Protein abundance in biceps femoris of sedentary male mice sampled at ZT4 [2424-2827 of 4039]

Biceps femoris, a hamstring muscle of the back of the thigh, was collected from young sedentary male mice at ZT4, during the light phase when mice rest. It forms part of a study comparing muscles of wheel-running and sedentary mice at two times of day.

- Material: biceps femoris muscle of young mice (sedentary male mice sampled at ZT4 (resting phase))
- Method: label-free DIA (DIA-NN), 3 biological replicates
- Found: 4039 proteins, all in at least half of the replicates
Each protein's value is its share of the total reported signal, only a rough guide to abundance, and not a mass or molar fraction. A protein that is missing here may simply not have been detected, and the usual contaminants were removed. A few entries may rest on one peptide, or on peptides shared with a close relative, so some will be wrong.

Rank	Symbol	Protein name	Abundance (ppm)	Found in
2424	Nit2	Omega-amidase NIT2	5.1	3/3
2425	Ndufaf4	NADH dehydrogenase [ubiquinone] 1 alpha subcomplex assembly factor 4	5.1	3/3
2426	Hsd11b1	11-beta-hydroxysteroid dehydrogenase 1	5.1	3/3
2427	Snu13	NHP2-like protein 1	5.1	3/3
2428	Tuba3a	Tubulin alpha-3 chain	5	3/3
2429	Pxmp2	Peroxisomal membrane protein 2	5	3/3
2430	Dctn5	Dynactin subunit 5	5	3/3
2431	Tmed1	Transmembrane emp24 domain-containing protein 1	5	3/3
2432	Paip1	Polyadenylate-binding protein-interacting protein 1	5	3/3
2433	Sco1	Protein SCO1 homolog, mitochondrial	5	3/3
2434	Mrpl28	Large ribosomal subunit protein bL28m	5	3/3
2435	Mkrn2	E3 ubiquitin-protein ligase makorin-2	5	3/3
2436	Ccdc124	Coiled-coil domain-containing protein 124	5	3/3
2437	Trappc3	Trafficking protein particle complex subunit 3	5	3/3
2438	Mmgt1	ER membrane protein complex subunit 5	5	3/3
2439	Fdx2	Ferredoxin-2, mitochondrial	5	3/3
2440	Arhgap1	Rho GTPase-activating protein 1	5	3/3
2441	Pgrmc2	Membrane-associated progesterone receptor component 2	5	3/3
2442	Armc1	Armadillo repeat-containing protein 1	5	2/3
2443	Rhot2	Mitochondrial Rho GTPase 2	5	3/3
2444	Cpox	Oxygen-dependent coproporphyrinogen-III oxidase, mitochondrial	5	3/3
2445	Inhca	Inhibitor of carbonic anhydrase	5	3/3
2446	Nagk	N-acetyl-D-glucosamine kinase	5	3/3
2447	Diablo	Diablo IAP-binding mitochondrial protein	5	2/3
2448	Gstm4	Glutathione S-transferase Mu 4	4.9	3/3
2449	Erlin2	Erlin-2	4.9	3/3
2450	Tars2	Threonine--tRNA ligase, mitochondrial	4.9	3/3
2451	Plaat3	Phospholipase A and acyltransferase 3	4.9	3/3
2452	Parva	Alpha-parvin	4.9	3/3
2453	Khk	Ketohexokinase	4.9	3/3
2454	Zng1	Zinc-regulated GTPase metalloprotein activator 1	4.9	3/3
2455	Herc4	Probable E3 ubiquitin-protein ligase HERC4	4.9	3/3
2456	Mrpl58	Large ribosomal subunit protein mL62	4.9	3/3
2457	Cotl1	Coactosin-like protein	4.9	2/3
2458	Ak4	Adenylate kinase 4, mitochondrial	4.9	3/3
2459	Mup3	Major urinary protein 3	4.9	2/3
2460	Tmx4	Thioredoxin-related transmembrane protein 4	4.9	3/3
2461	Mgll	Monoglyceride lipase	4.9	3/3
2462	Timm21	Mitochondrial import inner membrane translocase subunit Tim21	4.9	3/3
2463	Sdhaf2	Succinate dehydrogenase assembly factor 2, mitochondrial	4.9	3/3
2464	Xrn2	5'-3' exoribonuclease 2	4.9	2/3
2465	Arhgef6	Rho guanine nucleotide exchange factor 6	4.8	3/3
2466	Twf1	Twinfilin-1	4.8	3/3
2467	Itgav	Integrin alpha-V	4.8	3/3
2468	Rab3gap1	Rab3 GTPase-activating protein catalytic subunit	4.8	3/3
2469	Ruvbl1	RuvB-like 1	4.8	3/3
2470	Stat3	Signal transducer and activator of transcription 3	4.8	3/3
2471	Hmbs	Porphobilinogen deaminase	4.8	3/3
2472	Obsl1	Obscurin-like protein 1	4.8	3/3
2473	Ecsit	Evolutionarily conserved signaling intermediate in Toll pathway, mitochondrial	4.8	3/3
2474	Armc8	Armadillo repeat-containing protein 8	4.8	3/3
2475	Raph1	Ras association (RalGDS/AF-6) and pleckstrin homology domains 1	4.8	2/3
2476	C1qb	Complement C1q subcomponent subunit B	4.8	2/3
2477	Lbr	Delta(14)-sterol reductase LBR	4.8	3/3
2478	Emc9	ER membrane protein complex subunit 9	4.8	3/3
2479	Coq4	Ubiquinone biosynthesis protein COQ4 homolog, mitochondrial	4.8	3/3
2480	Skic2	Superkiller complex protein 2	4.8	3/3
2481	Cdkn1b	Cyclin-dependent kinase inhibitor 1B	4.8	3/3
2482	Hbb-bs	Hemoglobin, beta adult s chain	4.7	2/3
2483	Acsf3	Malonate--CoA ligase ACSF3, mitochondrial	4.7	3/3
2484	Rap2c	Ras-related protein Rap-2c	4.7	3/3
2485	Ldhd	Probable D-lactate dehydrogenase, mitochondrial	4.7	3/3
2486	Stradb	STE20-related kinase adapter protein beta	4.7	3/3
2487	Atp6v1f	V-type proton ATPase subunit F	4.7	3/3
2488	Prmt7	Protein arginine N-methyltransferase 7	4.7	3/3
2489	Srsf7	Serine/arginine-rich splicing factor 7	4.7	3/3
2490	Snrnp70	U1 small nuclear ribonucleoprotein 70 kDa	4.7	3/3
2491	Cope	Coatomer subunit epsilon	4.7	3/3
2492	Ubqln4	Ubiquilin-4	4.7	3/3
2493	Iba57	Iron-sulfur cluster assembly factor IBA57, mitochondrial	4.7	3/3
2494	Wars2	Tryptophan--tRNA ligase, mitochondrial	4.7	3/3
2495	Txn2	Thioredoxin, mitochondrial	4.7	3/3
2496	Emc8	ER membrane protein complex subunit 8	4.7	3/3
2497	Gde1	Glycerophosphodiester phosphodiesterase 1	4.7	3/3
2498	Rab3gap2	Rab3 GTPase-activating protein non-catalytic subunit	4.7	3/3
2499	Dmac2l	ATP synthase subunit s, mitochondrial	4.7	3/3
2500	Pgam5	Serine/threonine-protein phosphatase PGAM5, mitochondrial	4.7	3/3
2501	Arf4	ADP-ribosylation factor 4	4.7	3/3
2502	Tbc1d15	TBC1 domain family member 15	4.6	3/3
2503	Hprt1	Hypoxanthine-guanine phosphoribosyltransferase	4.6	3/3
2504	Hnrnph3	Heterogeneous nuclear ribonucleoprotein H3	4.6	3/3
2505	Mrpl11	Large ribosomal subunit protein uL11m	4.6	3/3
2506	Fbxo6	F-box only protein 6	4.6	3/3
2507	Gng11	Guanine nucleotide-binding protein G(I)/G(S)/G(O) subunit gamma-11	4.6	3/3
2508	Opa3	Optic atrophy 3 protein homolog	4.6	2/3
2509	Popdc1	Popeye domain-containing protein 1	4.6	3/3
2510	Sun1	SUN domain-containing protein 1	4.6	3/3
2511	Hp1bp3	Heterochromatin protein 1-binding protein 3	4.6	3/3
2512	Ubr3	E3 ubiquitin-protein ligase UBR3	4.6	3/3
2513	Sumo1	Small ubiquitin-related modifier 1	4.6	3/3
2514	Rnf114	E3 ubiquitin-protein ligase RNF114	4.6	3/3
2515	Timm10	Mitochondrial import inner membrane translocase subunit Tim10	4.6	3/3
2516	Cnn1	Calponin-1	4.6	2/3
2517	Fto	Alpha-ketoglutarate-dependent dioxygenase FTO	4.6	2/3
2518	Ap1g1	AP-1 complex subunit gamma-1	4.6	3/3
2519	Tiprl	TIP41-like protein	4.6	3/3
2520	Plpp3	Phospholipid phosphatase 3	4.6	3/3
2521	Plp2	Proteolipid protein 2	4.6	3/3
2522	Clasp1	CLIP-associating protein 1	4.6	3/3
2523	Abcf3	ATP-binding cassette sub-family F member 3	4.5	3/3
2524	Csnk1a1	Casein kinase I isoform alpha	4.5	3/3
2525	Umps	Uridine 5'-monophosphate synthase	4.5	3/3
2526	Tmem256	Transmembrane protein 256	4.5	3/3
2527	2310061I04Rik	RIKEN cDNA 2310061I04 gene	4.5	3/3
2528	Sf3b6	Splicing factor 3B subunit 6	4.5	2/3
2529	Gpc4	Glypican-4	4.5	3/3
2530	Gpx7	Glutathione peroxidase 7	4.5	3/3
2531	Abhd5	1-acylglycerol-3-phosphate O-acyltransferase ABHD5	4.5	3/3
2532	Psma2	Proteasome subunit alpha type-2	4.5	3/3
2533	Vta1	Vacuolar protein sorting-associated protein VTA1 homolog	4.4	3/3
2534	Tomm40	Mitochondrial import receptor subunit TOM40 homolog	4.4	3/3
2535	Mup10	Major urinary protein 10	4.4	3/3
2536	Bnip3	BCL2/adenovirus E1B 19 kDa protein-interacting protein 3	4.4	3/3
2537	Maip1	m-AAA protease-interacting protein 1, mitochondrial	4.4	3/3
2538	Ctnnd1	Catenin delta-1	4.4	3/3
2539	Lyn	Tyrosine-protein kinase Lyn	4.4	3/3
2540	Raly	RNA-binding protein Raly	4.4	3/3
2541	Ptpn1	Tyrosine-protein phosphatase non-receptor type 1	4.4	3/3
2542	Mvk	Mevalonate kinase	4.4	3/3
2543	Tpd52	Tumor protein D52	4.4	3/3
2544	Cutc	Copper homeostasis protein cutC homolog	4.4	3/3
2545	Pycr3	Pyrroline-5-carboxylate reductase 3	4.4	3/3
2546	Nudt19	Acyl-coenzyme A diphosphatase NUDT19	4.4	3/3
2547	Usp2	Ubiquitin carboxyl-terminal hydrolase 2	4.4	3/3
2548	Dpagt1	UDP-N-acetylglucosamine--dolichyl-phosphate N-acetylglucosaminephosphotransferase	4.4	2/3
2549	Ppat	Amidophosphoribosyltransferase	4.4	3/3
2550	Dcaf11	DDB1- and CUL4-associated factor 11	4.4	3/3
2551	Dkc1	H/ACA ribonucleoprotein complex subunit DKC1	4.4	3/3
2552	Npl	N-acetylneuraminate lyase	4.3	3/3
2553	Nudc	Nuclear migration protein nudC	4.3	3/3
2554	St3gal6	Type 2 lactosamine alpha-2,3-sialyltransferase	4.3	3/3
2555	Grcc10	Protein C10	4.3	3/3
2556	Myl12a	Myosin, light chain 12A, regulatory, non-sarcomeric	4.3	3/3
2557	Fmo2	Dimethylaniline monooxygenase [N-oxide-forming] 2	4.3	3/3
2558	Mrps35	Small ribosomal subunit protein mS35	4.3	3/3
2559	Bag5	BAG family molecular chaperone regulator 5	4.3	3/3
2560	Ahcyl2	Putative adenosylhomocysteinase 3	4.3	3/3
2561	Abcd2	ATP-binding cassette sub-family D member 2	4.3	3/3
2562	Pcyt1a	Choline-phosphate cytidylyltransferase A	4.3	3/3
2563	Sncg	Gamma-synuclein	4.3	3/3
2564	Trappc5	Trafficking protein particle complex subunit 5	4.3	3/3
2565	Mpdu1	Mannose-P-dolichol utilization defect 1 protein	4.3	3/3
2566	Gm50364		4.3	3/3
2567	Cog6	Conserved oligomeric Golgi complex subunit 6	4.3	2/3
2568	Icmt	Protein-S-isoprenylcysteine O-methyltransferase	4.3	3/3
2569	Nucb2	Nucleobindin-2	4.3	3/3
2570	Git2	ARF GTPase-activating protein GIT2	4.3	3/3
2571	Trappc9	Trafficking protein particle complex subunit 9	4.3	3/3
2572	Ccdc25	Coiled-coil domain-containing protein 25	4.2	3/3
2573	Poldip2	Polymerase delta-interacting protein 2	4.2	3/3
2574	Pym1	Partner of Y14 and mago	4.2	3/3
2575	Lrrc14b	Leucine-rich repeat-containing protein 14B	4.2	3/3
2576	Ube4a	Ubiquitin conjugation factor E4	4.2	3/3
2577	Snap29	Synaptosomal-associated protein 29	4.2	3/3
2578	Snrnp200	U5 small nuclear ribonucleoprotein 200 kDa helicase	4.2	3/3
2579	Arpc1b	Actin-related protein 2/3 complex subunit 1B	4.2	3/3
2580	Ppp1r1a	Protein phosphatase 1 regulatory subunit 1A	4.2	3/3
2581	Cmas	N-acylneuraminate cytidylyltransferase	4.2	3/3
2582	Mfap4	Microfibril-associated glycoprotein 4	4.2	3/3
2583	Lrrfip1	Leucine rich repeat (in FLII) interacting protein 1	4.2	3/3
2584	Ppcs	Phosphopantothenate--cysteine ligase	4.2	3/3
2585	Ptpmt1	Phosphatidylglycerophosphatase and protein-tyrosine phosphatase 1	4.2	3/3
2586	Cnksr1	Connector enhancer of kinase suppressor of Ras 1	4.2	3/3
2587	Nup210	Nuclear pore membrane glycoprotein 210	4.2	3/3
2588	Ugdh	UDP-glucose 6-dehydrogenase	4.2	3/3
2589	Add1	Alpha-adducin	4.2	3/3
2590	Mcat	Malonyl-CoA-acyl carrier protein transacylase, mitochondrial	4.2	3/3
2591	Fmo1	Flavin-containing monooxygenase 1	4.2	3/3
2592	Lamtor2	Ragulator complex protein LAMTOR2	4.2	3/3
2593	Mrpl9	Large ribosomal subunit protein bL9m	4.2	3/3
2594	Dhrs11	Dehydrogenase/reductase SDR family member 11	4.2	3/3
2595	Ifi204	Interferon-activable protein 204	4.2	3/3
2596	Ankrd28	Serine/threonine-protein phosphatase 6 regulatory ankyrin repeat subunit A	4.2	3/3
2597	Pxn	Paxillin	4.1	3/3
2598	Slc35b1	Solute carrier family 35 member B1	4.1	3/3
2599	Tprg1l	Tumor protein p63-regulated gene 1-like protein	4.1	3/3
2600	Ndufaf2	NADH dehydrogenase [ubiquinone] 1 alpha subcomplex assembly factor 2	4.1	3/3
2601	Tkfc	Triokinase/FMN cyclase	4.1	3/3
2602	Ppp1cc	Serine/threonine-protein phosphatase	4.1	3/3
2603	Hnrnpdl	Heterogeneous nuclear ribonucleoprotein D-like	4.1	2/3
2604	Fastkd2	FAST kinase domain-containing protein 2, mitochondrial	4.1	3/3
2605	Hnrnpr	Heterogeneous nuclear ribonucleoprotein Q	4.1	3/3
2606	Hmga1	High mobility group protein HMG-I/HMG-Y	4.1	3/3
2607	Spcs3	Signal peptidase complex subunit 3	4.1	3/3
2608	Hdac1	Histone deacetylase 1	4.1	2/3
2609	Pfdn4	Prefoldin subunit 4	4.1	3/3
2610	Pde12	2',5'-phosphodiesterase 12	4.1	3/3
2611	Itih5	Inter-alpha-trypsin inhibitor heavy chain H5	4.1	3/3
2612	Vps45	Vacuolar protein sorting-associated protein 45	4.1	3/3
2613	Gcn1	Stalled ribosome sensor GCN1	4.1	3/3
2614	Slc25a22	Mitochondrial glutamate carrier 1	4.1	3/3
2615	Rangap1	Ran GTPase-activating protein 1	4	3/3
2616	Nup93	Nuclear pore complex protein Nup93	4	3/3
2617	Sdf2l1	Stromal cell-derived factor 2-like protein 1	4	3/3
2618	Bola3	BolA-like protein 3	4	2/3
2619	Prph	Peripherin	4	3/3
2620	Get4	Golgi to ER traffic protein 4 homolog	4	3/3
2621	Trnt1	CCA tRNA nucleotidyltransferase 1, mitochondrial	4	3/3
2622	Q91V76	Ester hydrolase C11orf54 homolog	4	3/3
2623	Arhgef10l	Rho guanine nucleotide exchange factor 10-like protein	4	3/3
2624	Rfk	Riboflavin kinase	4	3/3
2625	Epn3	Epsin-3	4	3/3
2626	Ppbp	Chemokine subfamily B Cys-X-Cys	4	3/3
2627	Lpcat3	Lysophospholipid acyltransferase 5	4	2/3
2628	Gmppa	Mannose-1-phosphate guanylyltransferase regulatory subunit alpha	4	3/3
2629	Purb	Transcriptional regulator protein Pur-beta	4	3/3
2630	Septin9	Septin-9	4	3/3
2631	Ttc38	Tetratricopeptide repeat protein 38	4	3/3
2632	Cobll1	Cordon-bleu protein-like 1	4	2/3
2633	Pnpo	Pyridoxine-5'-phosphate oxidase	4	3/3
2634	Gsta3	Glutathione S-transferase A3	4	3/3
2635	Dohh	Deoxyhypusine hydroxylase	4	3/3
2636	Sri	Sorcin	4	3/3
2637	Eif4g3	Eukaryotic translation initiation factor 4 gamma, 3	3.9	3/3
2638	Optn	Optineurin	3.9	3/3
2639	Psmb4	Proteasome subunit beta type-4	3.9	3/3
2640	Hnrnpll	Heterogeneous nuclear ribonucleoprotein L-like	3.9	3/3
2641	Atp6v1c1	V-type proton ATPase subunit C 1	3.9	2/3
2642	Ebp	3-beta-hydroxysteroid-Delta(8),Delta(7)-isomerase	3.9	3/3
2643	Nt5c	5'(3')-deoxyribonucleotidase, cytosolic type	3.9	2/3
2644	Phlda3	Pleckstrin homology-like domain family A member 3	3.9	3/3
2645	Atp6v0a1	V-type proton ATPase 116 kDa subunit a 1	3.9	3/3
2646	Gfus	GDP-L-fucose synthase	3.9	3/3
2647	Agk	Acylglycerol kinase, mitochondrial	3.9	3/3
2648	Hsdl2	Hydroxysteroid dehydrogenase-like protein 2	3.9	3/3
2649	Smc1a	Structural maintenance of chromosomes protein 1A	3.9	3/3
2650	Egfr	Epidermal growth factor receptor	3.9	3/3
2651	Q8BNX5	Uncharacterized protein	3.9	3/3
2652	Lgmn	Legumain	3.9	3/3
2653	Pf4	Platelet factor 4	3.9	3/3
2654	Nudt21	Cleavage and polyadenylation specificity factor subunit 5	3.9	2/3
2655	Uqcc3	Ubiquinol-cytochrome-c reductase complex assembly factor 3	3.9	3/3
2656	Atxn2	Ataxin-2	3.8	2/3
2657	Snf8	Vacuolar-sorting protein SNF8	3.8	3/3
2658	Uros	Uroporphyrinogen-III synthase	3.8	3/3
2659	Eif2b1	Translation initiation factor eIF2B subunit alpha	3.8	2/3
2660	Fyco1	FYVE and coiled-coil domain-containing protein 1	3.8	3/3
2661	Trim7	RING-type E3 ubiquitin transferase	3.8	3/3
2662	Mob1b/Mob1a	MOB kinase activator 1B	3.8	3/3
2663	Pex19	Peroxisomal biogenesis factor 19	3.8	3/3
2664	Rps6kb2	Ribosomal protein S6 kinase beta-2	3.8	3/3
2665	Micos13	MICOS complex subunit MIC13	3.8	3/3
2666	Gba1	Lysosomal acid glucosylceramidase	3.8	3/3
2667	Bub3	Mitotic checkpoint protein BUB3	3.8	3/3
2668	Neurl2	Neuralized-like protein 2	3.8	3/3
2669	Aldh9a1	4-trimethylaminobutyraldehyde dehydrogenase	3.8	3/3
2670	Ubxn6	UBX domain-containing protein 6	3.8	3/3
2671	Safb	Scaffold attachment factor B1	3.8	3/3
2672	Uba2	SUMO-activating enzyme subunit 2	3.8	3/3
2673	Rcc1	Regulator of chromosome condensation	3.8	3/3
2674	Trim28	Transcription intermediary factor 1-beta	3.8	3/3
2675	Tnpo2	Transportin-2	3.7	3/3
2676	H2-Q10	H-2 class I histocompatibility antigen, Q10 alpha chain	3.7	3/3
2677	Atp8a1	Phospholipid-transporting ATPase IA	3.7	3/3
2678	Copz1	Coatomer subunit zeta-1	3.7	3/3
2679	Mrpl50	Large ribosomal subunit protein mL50	3.7	3/3
2680	Lamtor1	Ragulator complex protein LAMTOR1	3.7	3/3
2681	Pnpla8	Calcium-independent phospholipase A2-gamma	3.7	3/3
2682	Exoc4	Exocyst complex component 4	3.7	3/3
2683	Cops7b	COP9 signalosome complex subunit 7b	3.7	2/3
2684	Atp2b3	Calcium-transporting ATPase	3.7	3/3
2685	Mtx1	Metaxin-1	3.7	3/3
2686	Clic4	Chloride intracellular channel protein 4	3.7	3/3
2687	Lipe	Hormone-sensitive lipase	3.7	3/3
2688	Guf1	Translation factor Guf1, mitochondrial	3.7	3/3
2689	Gna11	Guanine nucleotide-binding protein subunit alpha-11	3.7	3/3
2690	Snrpe	Small nuclear ribonucleoprotein E	3.7	3/3
2691	Rer1	Protein RER1	3.7	3/3
2692	Copg2	Coatomer subunit gamma-2	3.7	3/3
2693	Ccs	Copper chaperone for superoxide dismutase	3.7	3/3
2694	Abraxas2	BRISC complex subunit Abraxas 2	3.7	3/3
2695	Vps4b	Vacuolar protein sorting-associated protein 4B	3.7	3/3
2696	Dhps	Deoxyhypusine synthase	3.7	3/3
2697	Oxsm	3-oxoacyl-[acyl-carrier-protein] synthase, mitochondrial	3.7	3/3
2698	Gga1	ADP-ribosylation factor-binding protein GGA1	3.7	3/3
2699	Mybbp1a	Myb-binding protein 1A	3.7	3/3
2700	Dcps	m7GpppX diphosphatase	3.6	3/3
2701	Cd200	OX-2 membrane glycoprotein	3.6	2/3
2702	Rbm14	RNA-binding protein 14	3.6	3/3
2703	Itga1	Integrin alpha-1	3.6	3/3
2704	Adrm1	Proteasomal ubiquitin receptor ADRM1	3.6	3/3
2705	P33monox	Putative monooxygenase p33MONOX	3.6	3/3
2706	Siglec1	Sialoadhesin	3.6	3/3
2707	Ankfy1	Rabankyrin-5	3.6	3/3
2708	Sorbs1	Sorbin and SH3 domain containing 1	3.6	3/3
2709	Hgs	Hepatocyte growth factor-regulated tyrosine kinase substrate	3.6	3/3
2710	Pir	Pirin	3.6	3/3
2711	Cbr3	Carbonyl reductase [NADPH] 3	3.6	3/3
2712	Celf2	CUGBP, Elav-like family member 2	3.6	3/3
2713	Ppp6r2	Serine/threonine-protein phosphatase 6 regulatory subunit 2	3.6	3/3
2714	Appl2	DCC-interacting protein 13-beta	3.6	2/3
2715	Mrpl41	Large ribosomal subunit protein mL41	3.6	3/3
2716	Prkag2	5'-AMP-activated protein kinase subunit gamma-2	3.6	3/3
2717	Postn	Periostin	3.6	3/3
2718	Tomm40l	Mitochondrial import receptor subunit TOM40B	3.6	2/3
2719	Sntb2	Beta-2-syntrophin	3.6	3/3
2720	Tjp1	Zona occludens protein 1	3.6	3/3
2721	Ppl	Periplakin	3.5	2/3
2722	Ddx19b	RNA helicase	3.5	3/3
2723	Akap12	A kinase anchor protein 12	3.5	3/3
2724	Dguok	Deoxyguanosine kinase, mitochondrial	3.5	3/3
2725	Triap1	TP53-regulated inhibitor of apoptosis 1	3.5	2/3
2726	Igfbp5	Insulin-like growth factor-binding protein 5	3.5	3/3
2727	Ssb	Lupus La protein homolog	3.5	3/3
2728	Q7M084	Kininogen, LMW	3.5	3/3
2729	Gcat	2-amino-3-ketobutyrate coenzyme A ligase, mitochondrial	3.5	3/3
2730	Rheb	GTP-binding protein Rheb	3.5	3/3
2731	Timmdc1	Complex I assembly factor TIMMDC1, mitochondrial	3.5	3/3
2732	Aip	AH receptor-interacting protein	3.5	3/3
2733	Sh3gl3	Endophilin-A3	3.5	2/3
2734	Galt	Galactose-1-phosphate uridylyltransferase	3.5	3/3
2735	Map7d1	MAP7 domain-containing protein 1	3.5	3/3
2736	Ctsc	Dipeptidyl peptidase 1	3.5	3/3
2737	Eif4a3	Eukaryotic initiation factor 4A-III	3.4	3/3
2738	Tor1aip2	Torsin-1A-interacting protein 2	3.4	3/3
2739	Sorbs3	Vinexin	3.4	3/3
2740	Arhgap17	Rho GTPase-activating protein 17	3.4	3/3
2741	Hnrnpa0	Heterogeneous nuclear ribonucleoprotein A0	3.4	3/3
2742	Psmb7	Proteasome subunit beta type-7	3.4	3/3
2743	Sars2	Serine--tRNA ligase, mitochondrial	3.4	3/3
2744	Srm	Spermidine synthase	3.4	3/3
2745	Eefsec	Selenocysteine-specific elongation factor	3.4	3/3
2746	Cc2d1a	Coiled-coil and C2 domain-containing protein 1A	3.4	2/3
2747	Carns1	Carnosine synthase 1	3.4	3/3
2748	Psmg1	Proteasome assembly chaperone 1	3.4	3/3
2749	Rpl37a	Large ribosomal subunit protein eL43	3.4	2/3
2750	Cox20	Cytochrome c oxidase assembly protein COX20, mitochondrial	3.4	3/3
2751	Gdpgp1	GDP-D-glucose phosphorylase 1	3.4	3/3
2752	Atxn10	Ataxin-10	3.4	3/3
2753	Smoc2	SPARC-related modular calcium-binding protein 2	3.4	3/3
2754	Cd55	Complement decay-accelerating factor, GPI-anchored	3.4	3/3
2755	Svs5	Seminal vesicle secretory protein 5	3.4	2/3
2756	Dhx57	Putative ATP-dependent RNA helicase DHX57	3.4	2/3
2757	Spta1	Spectrin alpha chain, erythrocytic 1	3.4	3/3
2758	Mrpl48	Large ribosomal subunit protein mL48	3.4	3/3
2759	Tmem230	Transmembrane protein 230	3.4	3/3
2760	Sf1	Splicing factor 1	3.4	3/3
2761	Pgm2	Phosphopentomutase	3.4	3/3
2762	Ube2h	Ubiquitin-conjugating enzyme E2 H	3.3	3/3
2763	Hddc2	5'-deoxynucleotidase HDDC2	3.3	3/3
2764	Pctp	Phosphatidylcholine transfer protein	3.3	3/3
2765	Fdxr	NADPH:adrenodoxin oxidoreductase, mitochondrial	3.3	2/3
2766	Crbn	Protein cereblon	3.3	3/3
2767	Lsm2	U6 snRNA-associated Sm-like protein LSm2	3.3	3/3
2768	Riok3	Serine/threonine-protein kinase RIO3	3.3	2/3
2769	Arf6	ADP-ribosylation factor 6	3.3	3/3
2770	Khsrp	Far upstream element-binding protein 2	3.3	3/3
2771	Abcc4	ATP-binding cassette sub-family C member 4	3.3	3/3
2772	Cfhr4	Complement factor H-related protein	3.3	2/3
2773	Hsdl1	Inactive hydroxysteroid dehydrogenase-like protein 1	3.3	3/3
2774	Sh3bgrl3	SH3 domain-binding glutamic acid-rich-like protein 3	3.3	3/3
2775	Azgp1	Zinc-alpha-2-glycoprotein	3.3	3/3
2776	Ppie	Peptidyl-prolyl cis-trans isomerase E	3.3	3/3
2777	Eef1e1	Eukaryotic translation elongation factor 1 epsilon-1	3.3	3/3
2778	Dyrk1b	Dual specificity tyrosine-phosphorylation-regulated kinase 1B	3.3	3/3
2779	Mrpl45	Large ribosomal subunit protein mL45	3.3	3/3
2780	Tsnax	Translin-associated protein X	3.3	2/3
2781	Rpl22l1	Ribosomal protein eL22-like 1	3.3	2/3
2782	Specc1l	Cytospin-A	3.3	2/3
2783	Rps29	Small ribosomal subunit protein uS14	3.3	3/3
2784	Vldlr	Very low-density lipoprotein receptor	3.3	3/3
2785	Eps15	Epidermal growth factor receptor substrate 15	3.3	3/3
2786	Elavl1	ELAV-like protein 1	3.3	3/3
2787	G6pdx	Glucose-6-phosphate 1-dehydrogenase X	3.3	3/3
2788	Slc43a1	Large neutral amino acids transporter small subunit 3	3.3	3/3
2789	Mtif2	Translation initiation factor IF-2, mitochondrial	3.3	3/3
2790	Itih4	Inter alpha-trypsin inhibitor, heavy chain 4	3.3	3/3
2791	Plgrkt	Plasminogen receptor (KT)	3.3	2/3
2792	Vps28	Vacuolar protein sorting-associated protein 28 homolog	3.3	3/3
2793	Afg3l1	Mitochondrial inner membrane m-AAA protease component AFG3L1	3.3	3/3
2794	Cab39l	Calcium-binding protein 39-like	3.3	3/3
2795	Coasy	Bifunctional coenzyme A synthase	3.3	3/3
2796	Arhgap10	Rho GTPase-activating protein 10	3.2	3/3
2797	Marcks	Myristoylated alanine-rich C-kinase substrate	3.2	3/3
2798	Srp9	Signal recognition particle 9 kDa protein	3.2	3/3
2799	Echdc2	Enoyl-CoA hydratase domain-containing protein 2, mitochondrial	3.2	3/3
2800	Mogs	Mannosyl-oligosaccharide glucosidase	3.2	3/3
2801	Tbca	Tubulin-specific chaperone A	3.2	3/3
2802	Gatb	Glutamyl-tRNA(Gln) amidotransferase subunit B, mitochondrial	3.2	3/3
2803	Slc29a1	Equilibrative nucleoside transporter 1	3.2	3/3
2804	Pwp1	Periodic tryptophan protein 1 homolog	3.2	2/3
2805	Snx27	Sorting nexin-27	3.2	3/3
2806	Slc25a51	Mitochondrial nicotinamide adenine dinucleotide transporter SLC25A51	3.2	3/3
2807	Elp1	Elongator complex protein 1	3.2	3/3
2808	Emc2	ER membrane protein complex subunit 2	3.2	3/3
2809	Vwa1	von Willebrand factor A domain-containing protein 1	3.2	3/3
2810	Hspa14	Heat shock 70 kDa protein 14	3.2	3/3
2811	Vwf	von Willebrand factor	3.2	3/3
2812	Ap3m1	AP-3 complex subunit mu-1	3.2	3/3
2813	Ly6a	Lymphocyte antigen 6A-2/6E-1	3.2	3/3
2814	Spart	Spartin	3.2	3/3
2815	Abhd12	Lysophosphatidylserine lipase ABHD12	3.1	3/3
2816	Tnpo3	Transportin-3	3.1	3/3
2817	Sec63	Translocation protein SEC63 homolog	3.1	3/3
2818	Kpna6	Importin subunit alpha-7	3.1	3/3
2819	H13	Histocompatibility 13	3.1	3/3
2820	Sec23ip	SEC23-interacting protein	3.1	3/3
2821	Kera	Keratocan	3.1	3/3
2822	Pip4k2b	Phosphatidylinositol 5-phosphate 4-kinase type-2 beta	3.1	3/3
2823	Plpp1	Phospholipid phosphatase 1	3.1	3/3
2824	Mtdh	Protein LYRIC	3.1	3/3
2825	Tra2b	Transformer-2 protein homolog beta	3.1	3/3
2826	Sumf1	Formylglycine-generating enzyme	3.1	3/3
2827	Ccny	Cyclin-Y	3.1	3/3